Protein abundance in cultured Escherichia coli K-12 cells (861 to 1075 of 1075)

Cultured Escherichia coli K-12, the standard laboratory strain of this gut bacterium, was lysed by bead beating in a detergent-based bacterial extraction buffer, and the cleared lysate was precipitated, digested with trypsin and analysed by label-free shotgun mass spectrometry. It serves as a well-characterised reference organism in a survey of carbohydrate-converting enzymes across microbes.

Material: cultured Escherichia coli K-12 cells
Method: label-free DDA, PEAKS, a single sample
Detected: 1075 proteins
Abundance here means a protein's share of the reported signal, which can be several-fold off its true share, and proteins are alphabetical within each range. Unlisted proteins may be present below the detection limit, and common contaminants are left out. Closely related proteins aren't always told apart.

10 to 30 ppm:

aceB
acnA
ampC
aroB
aroC
bolA
coaD
csqR
degS
der
dkgB
erfK
ffh
flgA
flhE
folD
frmA
glpB
gnsA
holE
ilvI
ispG
ivy
lepB
livG
lolD
matP
metB
mlaF
moaC
mog
mreC
mscS
mukB
murE
nadC
nadR
nagD
nanM
nanR
pdxJ
pepA
pepE
psd
purN
purR
pyrB
ratA
recR
rsmG
secA
secF
serB
sseA
tamB
tauA
thiE
topA
trpC
trpE
usg
wzzE
yaiI
ybaQ
ybeL
ybhG
ycfP
ycfS
ydcF
ydiJ
yeaC
yfaY
ygjR
yhdE
yibF
yjcZ
yjgM
yoaF

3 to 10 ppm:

ais
ampH
anmK
aroE
baeR
bcsB
chiA
clpA
codA
corC
dcd
deaD
dkgA
dtd
envC
eutL
fadE
fbp
fdhE
fecA
gabD
garR
gldA
glmM
glmU
gor
gpsA
greB
hchA
hexR
ispH
kdgR
kdsB
ldhA
letB
lexA
ligA
lrhA
lysA
mdaB
mfd
mlaB
mntR
modE
modF
mtlA
mtlD
murD
murQ
nagB
nanA
nrdR
oppF
pcnB
pdeH
pdxB
pepP
pheA
pqqU
ptsG
putP
pxpB
queC
rapZ
rihA
rnr
rsmH
sapA
secY
selB
sppA
sufB
sufD
surE
talA
tas
tdh
tehB
tgt
thiM
tmk
tnaA
truB
truD
ttcA
uspD
uvrY
wecE
yahK
ybdD
ybfF
ybiB
ybiT
yceF
ydhJ
ydjY
yeaG
yebV
yehZ
yejA
yejM
yffB
ygeR
yhdP
yiaO
yicC
yiiM
yjiA
ymdB
yoaC
yrfF
ytfB
ytfP
znuC

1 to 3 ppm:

avtA
cobT
cysB
ftsI
hflD
hsdM
katE
lamB
lnt
nfrA
parE
phoE
plsB
ppnN
rlmI
rpoS
syd
tusB
uidR
ydeQ

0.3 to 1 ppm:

ompN
ydbH

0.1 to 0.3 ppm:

waaO